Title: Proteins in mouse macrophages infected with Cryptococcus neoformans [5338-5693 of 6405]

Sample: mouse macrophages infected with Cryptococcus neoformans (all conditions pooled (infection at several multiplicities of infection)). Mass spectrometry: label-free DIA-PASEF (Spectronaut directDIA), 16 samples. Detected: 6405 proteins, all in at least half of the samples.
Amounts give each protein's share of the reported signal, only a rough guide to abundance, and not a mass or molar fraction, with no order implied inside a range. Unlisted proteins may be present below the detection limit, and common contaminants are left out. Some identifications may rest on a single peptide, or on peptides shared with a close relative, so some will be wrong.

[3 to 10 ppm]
sn-1-specific diacylglycerol lipase ABHD11 (Abhd11) [Q8K4F5] from Mus musculus; Adrenocortical dysplasia protein (Acd) [Q5EE38] from Mus musculus; Alpha-actinin-2 (Actn2) [Q9JI91] from Mus musculus; Afadin (Afdn) [Q9QZQ1] from Mus musculus; Angiogenic factor with G patch and FHA domains 1 (Aggf1) [Q7TN31] from Mus musculus; 1-acyl-sn-glycerol-3-phosphate acyltransferase beta (Agpat2) [Q8K3K7] from Mus musculus; Axin interactor, dorsalization-associated protein (Aida) [Q8C4Q6] from Mus musculus; Ferroptosis suppressor protein 1 (Aifm2) [Q8BUE4] from Mus musculus; Succinate-semialdehyde dehydrogenase, mitochondrial (Aldh5a1) [Q8BWF0] from Mus musculus; Alpha-aminoadipic semialdehyde dehydrogenase (Aldh7a1) [Q9DBF1] from Mus musculus; UDP-N-acetylglucosamine transferase subunit ALG13 (Alg13) [Q9D8C3] from Mus musculus; Alpha-1,3/1,6-mannosyltransferase ALG2 (Alg2) [Q9DBE8] from Mus musculus; RNA demethylase ALKBH5 (Alkbh5) [Q3TSG4] from Mus musculus; tRNA (carboxymethyluridine(34)-5-O)-methyltransferase ALKBH8 (Alkbh8) [Q80Y20] from Mus musculus; Ankyrin repeat domain-containing protein 10 (Ankrd10) [Q99LW0] from Mus musculus; Anoctamin-6 (Ano6) [Q6P9J9] from Mus musculus; Anthrax toxin receptor 2 (Antxr2) [Q6DFX2] from Mus musculus; AP-5 complex subunit zeta-1 (Ap5z1) [Q3U829] from Mus musculus; Arf-GAP with Rho-GAP domain, ANK repeat and PH domain-containing protein 3 (Arap3) [Q8R5G7] from Mus musculus; ADP-ribosylation factor GTPase-activating protein 3 (Arfgap3) [Q9D8S3] from Mus musculus; Rho GTPase-activating protein 18 (Arhgap18) [Q8K0Q5] from Mus musculus; AT-rich interactive domain-containing protein 3A (Arid3a) [Q62431] from Mus musculus; AT-rich interactive domain-containing protein 4B (Arid4b) [A2CG63] from Mus musculus; Armadillo repeat-containing protein 7 (Armc7) [Q3UJZ3] from Mus musculus; ATPase family AAA domain-containing protein 5 (Atad5) [Q4QY64] from Mus musculus; Phospholipid-transporting ATPase 11C (Atp11c) [Q9QZW0] from Mus musculus; Sarcoplasmic/endoplasmic reticulum calcium ATPase 3 (Atp2a3) [Q64518] from Mus musculus; Calcium-transporting ATPase type 2C member 1 (Atp2c1) [Q80XR2] from Mus musculus.
Serine/threonine-protein kinase ATR (Atr) [Q9JKK8] from Mus musculus; Transcription regulator protein BACH1 (Bach1) [P97302] from Mus musculus; Bromodomain adjacent to zinc finger domain protein 2A (Baz2a) [Q91YE5] from Mus musculus; B-cell receptor-associated protein 29 (Bcap29) [Q61334] from Mus musculus; D-beta-hydroxybutyrate dehydrogenase, mitochondrial (Bdh1) [Q80XN0] from Mus musculus; Fanconi anemia group J protein homolog (Brip1) [Q5SXJ3] from Mus musculus; Transcription factor BTF3 homolog 4 (Btf3l4) [Q9CQH7] from Mus musculus; F-box/WD repeat-containing protein 1A (Btrc/Fbxw11) [Q3ULA2] from Mus musculus; Soluble calcium-activated nucleotidase 1 (Cant1) [Q8VCF1] from Mus musculus; Calpain-5 (Capn5) [O08688] from Mus musculus; E3 ubiquitin-protein ligase Hakai (Cbll1) [Q9JIY2] from Mus musculus; Coiled-coil domain-containing protein 134 (Ccdc134) [Q8C7V8] from Mus musculus; Coiled-coil domain-containing protein 6 (Ccdc6) [D3YZP9] from Mus musculus; G2/mitotic-specific cyclin-B1 (Ccnb1) [P24860] from Mus musculus; Leukocyte surface antigen CD47 (Cd47) [Q61735] from Mus musculus; CDC42 small effector protein 2 (Cdc42se2) [Q8BGH7] from Mus musculus; Cyclin-dependent kinase 13 (Cdk13) [Q69ZA1] from Mus musculus; Cyclin-dependent kinase 19 (Cdk19/Cdk8) [Q8BWD8] from Mus musculus; Cyclin-dependent kinase 7 (Cdk7) [Q03147] from Mus musculus; Centrosomal protein of 78 kDa (Cep78) [Q6IRU7] from Mus musculus; Cilia- and flagella-associated protein 36 (Cfap36) [Q8C6E0] from Mus musculus; Chromatin accessibility complex protein 1 (Chrac1) [Q9JKP8] from Mus musculus; Cytoskeleton-associated protein 2 (Ckap2) [Q3V1H1] from Mus musculus; Expressed protein (CNA01460) [Q5KPU9] from Cryptococcus neoformans; CCT-beta (CNA04280) [Q5KP40] from Cryptococcus neoformans; Cytoplasm protein, putative (CNA05880) [Q5KNN5] from Cryptococcus neoformans; acetylornithine transaminase (CNA06020) [Q5KNM0] from Cryptococcus neoformans; Tryptophan synthase (CNA06290) [Q5KNJ3] from Cryptococcus neoformans.
ATPase inhibitor, mitochondrial (CNA07830) [Q5KN39] from Cryptococcus neoformans; Small nuclear ribonucleoprotein Sm D1 (CNB00200) [Q5KMX2] from Cryptococcus neoformans; Probable threonine--tRNA ligase, cytoplasmic (CNB00480) [Q5KMU3] from Cryptococcus neoformans; dihydrolipoyllysine-residue succinyltransferase (CNB00990) [Q5KMP3] from Cryptococcus neoformans; Sterol 24-C-methyltransferase, putative (CNB03100) [Q5KM39] from Cryptococcus neoformans; Iron-sulfur cluster assembly protein (CNB05220) [Q5KLH8] from Cryptococcus neoformans; Hydrolase, putative (CNC00190) [Q5KLA4] from Cryptococcus neoformans; Peptidyl-prolyl cis-trans isomerase (CNC03250) [Q5KKE8] from Cryptococcus neoformans; Rieske domain-containing protein (CNC03310) [Q5KKE2] from Cryptococcus neoformans; proteasome endopeptidase complex (CNC03530) [Q5KKC2] from Cryptococcus neoformans; Cytoplasm protein, putative (CNC03540) [Q5KKC1] from Cryptococcus neoformans; Dihydroxyacetone kinase 1, putative (CNC04180) [Q5KK57] from Cryptococcus neoformans; Large ribosomal subunit protein uL30m (CNC04305) [A0A0S2LIF2] from Cryptococcus neoformans; Endoplasmic reticulum protein, putative (CNC05040) [Q5KJX4] from Cryptococcus neoformans; Hydroxymethylglutaryl-CoA synthase (CNC05080) [Q5KJX0] from Cryptococcus neoformans; alcohol dehydrogenase (NADP(+)) (CNC05140) [Q5KJW4] from Cryptococcus neoformans; acetyl-CoA C-acetyltransferase (CNC05280) [Q5KJV0] from Cryptococcus neoformans; D-arabinitol 2-dehydrogenase, putative (CNC05340) [Q5KJU4] from Cryptococcus neoformans; AMP-activated protein kinase glycogen-binding domain-containing protein (CNC06020) [Q5KJM3] from Cryptococcus neoformans; RNA binding protein, putative (CNC06030) [Q5KJM2] from Cryptococcus neoformans; NADH dehydrogenase (Ubiquinone), putative (CND01070) [Q5KJ08] from Cryptococcus neoformans; Dynactin, putative (CND01810) [Q5KIT6] from Cryptococcus neoformans; Nucleoporin NSP1 (CND03230) [Q5KIE7] from Cryptococcus neoformans; CCHC-type domain-containing protein (CND03930) [Q5KI76] from Cryptococcus neoformans; cysteine desulfurase (CND05560) [Q5KHR6] from Cryptococcus neoformans; Histidine biosynthesis trifunctional protein (CND06120) [Q5KHK8] from Cryptococcus neoformans; Copper chaperone, putative (CNE01230) [Q5KH53] from Cryptococcus neoformans; Manganese/iron superoxide dismutase C-terminal domain-containing protein (CNE01360) [Q5KH41] from Cryptococcus neoformans.
Nuclear segregation protein Bfr1, putative (CNE01510) [Q5KH24] from Cryptococcus neoformans; Large ribosomal subunit protein uL2m (CNE01960) [Q5KGY0] from Cryptococcus neoformans; V-type proton ATPase catalytic subunit A (CNE02210) [Q5KGV5] from Cryptococcus neoformans; RNA polymerase II subunit 3, putative (CNE05120) [Q5KG24] from Cryptococcus neoformans; rRNA primary transcript binding protein, putative (CNF01250) [Q5KFM4] from Cryptococcus neoformans; UDP-N-acetylglucosamine diphosphorylase (CNF01520) [Q5KFJ6] from Cryptococcus neoformans; Expressed protein (CNF02920) [Q5KF56] from Cryptococcus neoformans; Malic enzyme (CNF03780) [Q5KEY3] from Cryptococcus neoformans; RNA helicase (CNF04330) [Q5KET5] from Cryptococcus neoformans; Expressed protein (CNF04520) [Q5KER7] from Cryptococcus neoformans; Uncharacterized protein (CNG00530) [Q5KEH2] from Cryptococcus neoformans; C-1-tetrahydrofolate synthase, cytoplasmic (CNG00590) [Q5KEG6] from Cryptococcus neoformans; Thioredoxin domain-containing protein (CNH00120) [Q5KC84] from Cryptococcus neoformans; Phosphotransferase (CNH01400) [Q5KCL1] from Cryptococcus neoformans; Carbohydrate kinase PfkB domain-containing protein (CNH02430) [Q5KCW2] from Cryptococcus neoformans; Expressed protein (CNI02270) [Q5KBK1] from Cryptococcus neoformans; Lysine--tRNA ligase (CNI03160) [Q5KBB1] from Cryptococcus neoformans; 26S proteasome regulatory subunit RPN1 (CNJ00130) [Q5KAX5] from Cryptococcus neoformans; Serine-type endopeptidase, putative (CNJ00620) [Q5KAT0] from Cryptococcus neoformans; Short-chain dehydrogenase (CNJ00930) [Q5KAP9] from Cryptococcus neoformans; Periodic tryptophan protein 1 (CNJ01250) [Q5KAL7] from Cryptococcus neoformans; Large ribosomal subunit protein uL23m (CNJ01410) [Q5KAK2] from Cryptococcus neoformans; DNA-directed RNA polymerase III subunit RPC8 (CNJ01580) [Q5KAI3] from Cryptococcus neoformans; ATPase, putative (CNJ03290) [Q5KA27] from Cryptococcus neoformans; Nitroreductase domain-containing protein (CNK01800) [Q5K9I6] from Cryptococcus neoformans; Sulfide:quinone oxidoreductase, mitochondrial (CNK03140) [Q5K955] from Cryptococcus neoformans; Endopeptidase, putative (CNL05490) [Q5K8J2] from Cryptococcus neoformans; Cysteine synthase 1 (CNL05880) [Q5K8F5] from Cryptococcus neoformans.
Expressed protein (CNM00060) [A0A0S2LIT6] from Cryptococcus neoformans; Long-chain fatty acid transporter, putative (CNM01420) [Q5K7S6] from Cryptococcus neoformans; Acetolactate synthase, putative (CNN01460) [Q5K716] from Cryptococcus neoformans; mRNA processing-related protein, putative (CNN01710) [Q5K6Z1] from Cryptococcus neoformans; RRM domain-containing protein (CNN01940) [Q5K6W6] from Cryptococcus neoformans; Conserved oligomeric Golgi complex subunit 4 (Cog4) [Q8R1U1] from Mus musculus; Cytochrome c oxidase-assembly factor COX23, mitochondrial (COX23) [P0CM70] from Cryptococcus neoformans; Cathepsin F (Ctsf) [Q9R013] from Mus musculus; Transmembrane reductase CYB561D2 (Cyb561d2) [Q9WUE3] from Mus musculus; CYFIP-related Rac1 interactor A (Cyria) [Q8BHZ0] from Mus musculus; DDB1- and CUL4-associated factor 1 (Dcaf1) [Q80TR8] from Mus musculus; Dephospho-CoA kinase domain-containing protein (Dcakd) [Q8BHC4] from Mus musculus; ATP-dependent RNA helicase DDX50 (Ddx50) [Q99MJ9] from Mus musculus; Protein DENND6A (Dennd6a) [Q8BH65] from Mus musculus; DEP domain-containing protein 7 (Depdc7) [Q91WS7] from Mus musculus; Microprocessor complex subunit DGCR8 (Dgcr8) [Q9EQM6] from Mus musculus; Polyprenol dehydrogenase (Dhrsx) [Q8VBZ0] from Mus musculus; Putative pre-mRNA-splicing factor ATP-dependent RNA helicase DHX32 (Dhx32) [Q8BZS9] from Mus musculus; Sister chromatid cohesion protein DCC1 (DSCC1) [Q14AI0] from Mus musculus; Kinetochore-associated protein DSN1 homolog (Dsn1) [Q9CYC5] from Mus musculus; Nondiscriminating glutamyl-tRNA synthetase EARS2, mitochondrial (Ears2) [Q9CXJ1] from Mus musculus; eIF-2-alpha kinase GCN2 (Eif2ak4) [Q9QZ05] from Mus musculus; ER membrane protein complex subunit 10 (Emc10) [Q3TAS6] from Mus musculus; Protein EOLA1 (Eola1) [Q9D1F3] from Mus musculus; Separin (Espl1) [P60330] from Mus musculus; Probable electron transfer flavoprotein subunit alpha, mitochondrial (ETF1) [P0CN60] from Cryptococcus neoformans; Ena/VASP-like protein (Evl) [P70429] from Mus musculus; Exocyst complex component 6 (Exoc6) [Q8R313] from Mus musculus.
Histone-lysine N-methyltransferase EZH1 (Ezh1) [P70351] from Mus musculus; Fatty acid-binding protein, brain (Fabp7) [P51880] from Mus musculus; Protein FAM177A1 (Fam177a1) [Q8BR63] from Mus musculus; Protein FAM185A (Fam185a) [Q7TPD2] from Mus musculus; Extracellular serine/threonine protein kinase FAM20C (Fam20c) [Q5MJS3] from Mus musculus; Protein FAM234A (Fam234a) [Q8C0Z1] from Mus musculus; Fanconi anemia group D2 protein homolog (Fancd2) [Q80V62] from Mus musculus; FAST kinase domain-containing protein 2, mitochondrial (Fastkd2) [Q922E6] from Mus musculus; F-box only protein 7 (Fbxo7) [Q3U7U3] from Mus musculus; Fidgetin-like protein 1 (Fignl1) [Q8BPY9] from Mus musculus; FAD synthase (Flad1) [Q8R123] from Mus musculus; Formin-binding protein 1-like (Fnbp1l) [Q8K012] from Mus musculus; FERM domain-containing protein 4B (Frmd4b) [Q920B0] from Mus musculus; Gigaxonin (Gan) [Q8CA72] from Mus musculus; GRIP and coiled-coil domain-containing protein 2 (Gcc2) [Q8CHG3] from Mus musculus; Geminin (Gmnn) [O88513] from Mus musculus; Guanine nucleotide-binding protein subunit alpha-11 (Gna11) [P21278] from Mus musculus; Golgi integral membrane protein 4 (Golim4) [Q8BXA1] from Mus musculus; Golgi SNAP receptor complex member 1 (Gosr1) [O88630] from Mus musculus; Glycerophosphocholine phosphodiesterase GPCPD1 (Gpcpd1) [Q8C0L9] from Mus musculus; G-protein-signaling modulator 1 (Gpsm1) [Q6IR34] from Mus musculus; GRB2-related adapter protein (Grap) [Q9CX99] from Mus musculus; Glutathione S-transferase theta-3 (Gstt3) [Q99L20] from Mus musculus; General transcription factor IIH subunit 4 (Gtf2h4) [O70422] from Mus musculus; Guanylate kinase (Guk1) [Q64520] from Mus musculus; Histone H2A type 2-B (H2ac21) [Q64522] from Mus musculus; Haloacid dehalogenase-like hydrolase domain-containing 5 (Hdhd5) [Q91WM2] from Mus musculus; E3 ubiquitin-protein ligase HERC2 (Herc2) [Q4U2R1] from Mus musculus.
BLOC-3 complex member HPS1 (Hps1) [O08983] from Mus musculus; BLOC-2 complex member HPS6 (Hps6) [Q8BLY7] from Mus musculus; Iron-sulfur cluster co-chaperone protein HscB (Hscb) [Q8K3A0] from Mus musculus; Heat shock 70 kDa protein 13 (Hspa13) [Q8BM72] from Mus musculus; HSPB1-associated protein 1 (Hspbap1) [Q8BK58] from Mus musculus; Huntingtin (Htt) [P42859] from Mus musculus; Inhibitor of nuclear factor kappa-B kinase-interacting protein (Ikbip) [Q9DBZ1] from Mus musculus; 2-hydroxyacyl-CoA lyase 2 (Ilvbl) [Q8BU33] from Mus musculus; Integrator complex subunit 6-like (Ints6l) [Q8BND4] from Mus musculus; Interleukin-1 receptor-associated kinase 4 (Irak4) [Q8R4K2] from Mus musculus; Interferon regulatory factor 1 (Irf1/Irf2) [P15314] from Mus musculus; Protein jagunal homolog 1 (Jagn1) [Q5XKN4] from Mus musculus; Histone acetyltransferase KAT8 (Kat8) [Q9D1P2] from Mus musculus; Lysine-specific histone demethylase 1B (Kdm1b) [Q8CIG3] from Mus musculus; Kynurenine--oxoglutarate transaminase 1 (Kyat1) [Q8BTY1] from Mus musculus; LETM1 domain-containing protein 1 (Letmd1) [Q924L1] from Mus musculus; Hormone-sensitive lipase (Lipe) [P54310] from Mus musculus; Lon protease homolog 2, peroxisomal (Lonp2) [Q9DBN5] from Mus musculus; Acyl-CoA:lysophosphatidylglycerol acyltransferase 1 (Lpgat1) [Q91YX5] from Mus musculus; Leucine-rich repeat and calponin homology domain-containing protein 1 (Lrch1) [P62046] from Mus musculus; U7 snRNA-associated Sm-like protein LSm11 (Lsm11) [Q8BUV6] from Mus musculus; MAD2L1-binding protein (Mad2l1bp) [Q9DCX1] from Mus musculus; Mitogen-activated protein kinase kinase kinase 1 (Map3k1) [P53349] from Mus musculus; Membrane-bound acylglycerophosphatidylinositol O-acyltransferase MBOAT7 (Mboat7) [Q8CHK3] from Mus musculus; Male-enhanced antigen 1 (Mea1) [Q64327] from Mus musculus; Mediator of RNA polymerase II transcription subunit 4 (Med4) [Q9CQA5] from Mus musculus; Elongation factor G, mitochondrial (MEF1) [P0CN32] from Cryptococcus neoformans; Ribosome assembly protein METTL17, mitochondrial (Mettl17) [Q3U2U7] from Mus musculus.
E3 ubiquitin-protein ligase makorin-1 (Mkrn1) [Q9QXP6] from Mus musculus; Myeloid leukemia factor 2 (Mlf2) [Q99KX1] from Mus musculus; Corrinoid adenosyltransferase MMAB (Mmab) [Q9D273] from Mus musculus; Meiotic nuclear division protein 1 homolog (Mnd1) [Q8K396] from Mus musculus; M-phase phosphoprotein 6 (Mphosph6) [Q9D1Q1] from Mus musculus; Large ribosomal subunit protein uL30m (Mrpl30) [Q9D7N6] from Mus musculus; Large ribosomal subunit protein mL51 (Mrpl51) [Q9CPY1] from Mus musculus; Small ribosomal subunit protein mS31 (Mrps31) [Q61733] from Mus musculus; RNA-binding protein Musashi homolog 2 (Msi2) [Q920Q6] from Mus musculus; Methionine-R-sulfoxide reductase B2, mitochondrial (Msrb2) [Q78J03] from Mus musculus; NADH-ubiquinone oxidoreductase chain 3 (mt-Nd3) [P03899] from Mus musculus; Mitochondrial ribosome-associated GTPase 1 (Mtg1) [Q8R2R6] from Mus musculus; Peptide chain release factor 1, mitochondrial (Mtrf1) [Q8K126] from Mus musculus; Unconventional myosin-Vb (Myo5b) [P21271] from Mus musculus; Neurobeachin-like protein 2 (Nbeal2) [Q6ZQA0] from Mus musculus; Nuclear receptor coactivator 6 (Ncoa6) [Q9JL19] from Mus musculus; Nuclear distribution protein nudE homolog 1 (Nde1) [Q9CZA6] from Mus musculus; NFAT activation molecule 1 (Nfam1) [Q8R4V1] from Mus musculus; Nuclear factor related to kappa-B-binding protein (Nfrkb) [Q6PIJ4] from Mus musculus; Nucleoside diphosphate kinase, mitochondrial (Nme4) [Q9WV84] from Mus musculus; Nucleoside diphosphate kinase 6 (Nme6) [O88425] from Mus musculus; Nostrin (Nostrin) [Q6WKZ7] from Mus musculus; Protein NPAT (Npat) [Q8BMA5] from Mus musculus; Glucocorticoid receptor (Nr3c1) [P06537] from Mus musculus; Histone-lysine N-methyltransferase, H3 lysine-36 specific (Nsd1) [O88491] from Mus musculus; Non-structural maintenance of chromosomes element 1 homolog (Nsmce1) [Q9D720] from Mus musculus; 5'-nucleotidase domain-containing protein 1 (Nt5dc1) [Q8C5P5] from Mus musculus; Acyl-coenzyme A diphosphatase NUDT19 (Nudt19) [P11930] from Mus musculus.
Oxysterol-binding protein-related protein 9 (Osbpl9) [A2A8Z1] from Mus musculus; OTU domain-containing protein 7B (Otud7b) [B2RUR8] from Mus musculus; 4'-phosphopantetheine phosphatase (Pank4) [Q80YV4] from Mus musculus; Protein mono-ADP-ribosyltransferase PARP10 (Parp10) [Q8CIE4] from Mus musculus; Protein mono-ADP-ribosyltransferase PARP4 (Parp4) [E9PYK3] from Mus musculus; Probable proline--tRNA ligase, mitochondrial (Pars2) [Q8CFI5] from Mus musculus; Paired box protein Pax-3 (Pax3) [P24610] from Mus musculus; Pericentrin (Pcnt) [P48725] from Mus musculus; Programmed cell death protein 7 (Pdcd7) [Q9WTY1] from Mus musculus; All trans-polyprenyl-diphosphate synthase PDSS2 (Pdss2) [Q33DR3] from Mus musculus; 6-phosphofructo-2-kinase/fructose-2,6-bisphosphatase 4 (Pfkfb4) [Q6DTY7] from Mus musculus; CDP-diacylglycerol--glycerol-3-phosphate 3-phosphatidyltransferase, mitochondrial (Pgs1) [Q8BHF7] from Mus musculus; PHD finger protein 14 (Phf14) [Q9D4H9] from Mus musculus; PTB-containing, cubilin and LRP1-interacting protein (Pid1) [Q3UBG2] from Mus musculus; 1-phosphatidylinositol 3-phosphate 5-kinase (Pikfyve) [Q9Z1T6] from Mus musculus; Paired immunoglobulin-like receptor B (Pirb) [P97484] from Mus musculus; PITH domain-containing protein 1 (Pithd1) [Q8BWR2] from Mus musculus; Membrane-associated phosphatidylinositol transfer protein 1 (Pitpnm1) [O35954] from Mus musculus; Plakophilin-4 (Pkp4) [Q68FH0] from Mus musculus; 1-phosphatidylinositol 4,5-bisphosphate phosphodiesterase gamma-1 (Plcg1) [Q62077] from Mus musculus; Plexin-A1 (Plxna1) [P70206] from Mus musculus; Protein PML (Pml) [Q60953] from Mus musculus; Pinin (Pnn) [O35691] from Mus musculus; Phosphopantothenoylcysteine decarboxylase (Ppcdc) [Q8BZB2] from Mus musculus; Protein phosphatase 1H (Ppm1h) [Q3UYC0] from Mus musculus; Protein phosphatase 1 regulatory subunit 14B (Ppp1r14b) [Q62084] from Mus musculus; Protein regulator of cytokinesis 1 (Prc1) [Q99K43] from Mus musculus; PR domain zinc finger protein 10 (Prdm10) [Q3UTQ7] from Mus musculus.
5'-AMP-activated protein kinase subunit beta-1 (Prkab1) [Q9R078] from Mus musculus; cAMP-dependent protein kinase type II-beta regulatory subunit (Prkar2b) [P31324] from Mus musculus; Protein kinase C iota type (Prkci) [Q62074] from Mus musculus; Proline dehydrogenase 1, mitochondrial (Prodh) [Q9WU79] from Mus musculus; Pentatricopeptide repeat-containing protein 1, mitochondrial (Ptcd1) [Q8C2E4] from Mus musculus; Phosphatidylglycerophosphatase and protein-tyrosine phosphatase 1 (Ptpmt1) [Q66GT5] from Mus musculus; Ashwin (Q922M7) from Mus musculus; Ras-related protein Rab-22A (Rab22a) [P35285] from Mus musculus; Ras-related protein Rab-23 (Rab23) [P35288] from Mus musculus; DNA repair protein RAD51 homolog 1 (Rad51) [Q08297] from Mus musculus; Ral GTPase-activating protein subunit alpha-2 (Ralgapa2) [A3KGS3] from Mus musculus; Ras association domain-containing protein 5 (Rassf5) [Q5EBH1] from Mus musculus; Serine hydrolase RBBP9 (Rbbp9) [O88851] from Mus musculus; Putative RNA-binding protein 15B (Rbm15b) [Q6PHZ5] from Mus musculus; RNA-binding motif, single-stranded-interacting protein 2 (Rbms2) [Q8VC70] from Mus musculus; RING finger and CHY zinc finger domain-containing protein 1 (Rchy1) [Q9CR50] from Mus musculus; Reticulocalbin-1 (Rcn1) [Q05186] from Mus musculus; ATP-dependent DNA helicase Q4 (Recql4) [Q75NR7] from Mus musculus; RAB11-binding protein RELCH (Relch) [Q148V7] from Mus musculus; Reticulophagy regulator 3 (Retreg3) [Q9CQV4] from Mus musculus; Regulator of G-protein signaling 14 (Rgs14) [P97492] from Mus musculus; Antiviral innate immune response receptor RIG-I (Rigi) [Q6Q899] from Mus musculus; RILP-like protein 2 (Rilpl2) [Q99LE1] from Mus musculus; Ribonuclease H2 subunit C (Rnaseh2c) [Q9CQ18] from Mus musculus; Ribonuclease T2-A (Rnaset2a/Rnaset2b) [C0HKG5] from Mus musculus; E3 ubiquitin-protein ligase RNF13 (Rnf13) [O54965] from Mus musculus; Small ribosomal subunit protein uS19 (Rps15) [P62843] from Mus musculus; RUN and FYVE domain-containing protein 2 (Rufy2) [Q8R4C2] from Mus musculus.
Protein RUFY3 (Rufy3) [Q9D394] from Mus musculus; O-phosphoseryl-tRNA(Sec) selenium transferase (Sepsecs) [Q6P6M7] from Mus musculus; SIN3-HDAC complex-associated factor (Sinhcaf) [Q8C8M1] from Mus musculus; Solute carrier family 2, facilitated glucose transporter member 6 (Slc2a6) [Q3UDF0] from Mus musculus; Zinc transporter 7 (Slc30a7) [Q9JKN1] from Mus musculus; Sodium-dependent multivitamin transporter (Slc5a6) [Q5U4D8] from Mus musculus; Sarcolemmal membrane-associated protein (Slmap) [Q3URD3] from Mus musculus; SWI/SNF-related matrix-associated actin-dependent regulator of chromatin subfamily A member 2 (Smarca2) [Q6DIC0] from Mus musculus; Synaptosomal-associated protein 47 (Snap47) [Q8R570] from Mus musculus; Sorting nexin-7 (Snx7) [Q9CY18] from Mus musculus; Ankyrin repeat domain-containing protein SOWAHC (Sowahc) [Q8C0J6] from Mus musculus; Transcription factor Sp2 (Sp2) [Q9D2H6] from Mus musculus; Spartin (Spart) [Q8R1X6] from Mus musculus; Protein SSXT (Ss18) [Q62280] from Mus musculus; Signal-transducing adaptor protein 1 (Stap1) [Q9JM90] from Mus musculus; StAR-related lipid transfer protein 4 (Stard4) [Q99JV5] from Mus musculus; Spermatid perinuclear RNA-binding protein (Strbp) [Q91WM1] from Mus musculus; Syntaxin-16 (Stx16) [Q8BVI5] from Mus musculus; Syntaxin-18 (Stx18) [Q8VDS8] from Mus musculus; Syntaxin-2 (Stx2) [Q00262] from Mus musculus; Transcription factor SPT20 homolog (Supt20h) [Q7TT00] from Mus musculus; Synaptophysin-like protein 1 (Sypl1) [O09117] from Mus musculus; TGF-beta-activated kinase 1 and MAP3K7-binding protein 2 (Tab2) [Q99K90] from Mus musculus; Transcription initiation factor TFIID subunit 8 (Taf8) [Q9EQH4] from Mus musculus; TBC1 domain family member 10B (Tbc1d10b) [Q8BHL3] from Mus musculus; TBC1 domain family member 4 (Tbc1d4) [Q8BYJ6] from Mus musculus; Transcription factor 12 (Tcf12) [Q61286] from Mus musculus; Poly(A) RNA polymerase GLD2 (Tent2) [Q91YI6] from Mus musculus.
Transcription factor EB (Tfeb) [Q9R210] from Mus musculus; Eukaryotic translation initiation factor 3 subunit G (TIF35) [P0CN52] from Cryptococcus neoformans; Eukaryotic translation initiation factor 6 (TIF6) [Q5KAS7] from Cryptococcus neoformans; TRAF-interacting protein with FHA domain-containing protein A (Tifa) [Q793I8] from Mus musculus; Transmembrane emp24 domain-containing protein 3 (Tmed3) [Q78IS1] from Mus musculus; Transmembrane protein 87A (Tmem87a) [Q8BXN9] from Mus musculus; Transportin-2 (Tnpo2) [Q99LG2] from Mus musculus; Mitochondrial import receptor subunit TOM6 homolog (Tomm6) [Q9CQN3] from Mus musculus; Torsin-3A (Tor3a) [Q9ER38] from Mus musculus; Thiamine pyrophosphokinase 1 (Tpk1) [Q9R0M5] from Mus musculus; Trafficking protein particle complex subunit 2 (Trappc2) [Q9CQP2] from Mus musculus; Triggering receptor expressed on myeloid cells 2 (Trem2) [Q99NH8] from Mus musculus; Tripartite motif-containing protein 3 (Trim3) [Q9R1R2] from Mus musculus; Tripartite motif-containing protein 44 (Trim44) [Q9QXA7] from Mus musculus; tRNA methyltransferase 10 homolog A (Trmt10a) [Q8C1Z8] from Mus musculus; Multifunctional tryptophan biosynthesis protein (TRP1) [P0CN86] from Cryptococcus neoformans; Transient receptor potential cation channel subfamily M member 7 (Trpm7) [Q923J1] from Mus musculus; Hamartin (Tsc1) [Q9EP53] from Mus musculus; tRNA-splicing endonuclease subunit Sen15 (Tsen15) [Q8R3W5] from Mus musculus; Tetraspanin-14 (Tspan14) [Q8QZY6] from Mus musculus; Tetratricopeptide repeat protein 33 (Ttc33) [Q9D6K7] from Mus musculus; Dual specificity protein kinase TTK (Ttk) [P35761] from Mus musculus; Terminal uridylyltransferase 7 (Tut7) [Q5BLK4] from Mus musculus; Peroxisomal leader peptide-processing protease (Tysnd1) [Q9DBA6] from Mus musculus; tRNA wybutosine-synthesizing protein 5 (Tyw5) [A2RSX7] from Mus musculus; Ubiquitin-conjugating enzyme E2 W (Ube2w) [Q8VDW4] from Mus musculus; Dicarboxylate carrier UCP2 (Ucp2) [P70406] from Mus musculus; BRCA1-A complex subunit RAP80 (Uimc1) [Q5U5Q9] from Mus musculus.
RING finger protein unkempt homolog (Unk) [Q8BL48] from Mus musculus; Ubiquitin carboxyl-terminal hydrolase 3 (Usp3) [Q91W36] from Mus musculus; UV radiation resistance-associated protein (Uvrag) [Q8K245] from Mus musculus; Vesicle-associated membrane protein 3 (Vamp3) [P63024] from Mus musculus; Vacuolar protein sorting-associated protein 28 homolog (Vps28) [Q9D1C8] from Mus musculus; WD repeat-containing protein 37 (Wdr37) [Q8CBE3] from Mus musculus; WD repeat-containing protein 44 (Wdr44) [Q6NVE8] from Mus musculus; DNA repair protein complementing XP-A cells homolog (Xpa) [Q64267] from Mus musculus; Exportin-4 (Xpo4) [Q9ESJ0] from Mus musculus; Xylosyltransferase 1 (Xylt1) [Q811B1] from Mus musculus; YEATS domain-containing protein 4 (Yeats4) [Q9CR11] from Mus musculus; Zinc finger CCCH domain-containing protein 18 (Zc3h18) [Q0P678] from Mus musculus; Zinc finger CCCH domain-containing protein 8 (Zc3h8) [Q9JJ48] from Mus musculus; AN1-type zinc finger protein 2B (Zfand2b) [Q91X58] from Mus musculus; Zinc finger protein 385A (Znf385a) [Q8VD12] from Mus musculus; Zinc finger protein 428 (Znf428) [Q8C1M2] from Mus musculus; E3 ubiquitin-protein ligase ZNF598 (Znf598) [Q80YR4] from Mus musculus; Zinc finger protein 687 (Znf687) [Q9D2D7] from Mus musculus; NFX1-type zinc finger-containing protein 1 (Znfx1) [Q8R151] from Mus musculus; U2 small nuclear ribonucleoprotein auxiliary factor 35 kDa subunit-related protein 2 (Zrsr2/Zrsr2-ps1) [Q62377] from Mus musculus.